# hsp90a.1 – Heat shock protein HSP 90-alpha 1, Danio rerio

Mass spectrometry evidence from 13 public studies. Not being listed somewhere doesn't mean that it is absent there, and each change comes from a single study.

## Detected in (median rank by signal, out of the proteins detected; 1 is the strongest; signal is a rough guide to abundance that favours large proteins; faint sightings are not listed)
- atrium; rank 170 of 5300 (1 study)
- ventricle; rank 160 of 5000 (1 study)
- larval trunk; rank 310 of 5700 (1 study)
- embryo; rank 270 of 4100 (2 studies, 190 to 350)
- brain; rank 160 of 800 (1 study)
- eye; rank 140 of 560 (1 study)
- heart ventricle; rank 170 of 440 (1 study)
- heart atrium; rank 310 of 830 (1 study)
- heart; rank 410 of 1200 (1 study)
- larva; rank 540 of 1300 (3 studies, 130 to 880)
- endothelial cells; rank 1000 of 2000 (1 study)